**Methylglyoxal synthase (mgsA) in Bacteroides thetaiotaomicron**

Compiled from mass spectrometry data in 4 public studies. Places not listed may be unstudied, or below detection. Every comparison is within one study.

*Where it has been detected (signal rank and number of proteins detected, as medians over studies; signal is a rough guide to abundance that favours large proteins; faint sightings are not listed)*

- cultured cells (Bacteroides thetaiotaomicron with Agathobacter rectalis)  rank 110 of 2000 (1 study)
- cultured cells  rank 240 of 1900 (4 studies, 85 to 380)

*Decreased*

- BT1221 (G6PDH) deletion vs wild type [whole cells of Bacteroides thetaiotaomicron VPI-5482]: 1.9× (n=6)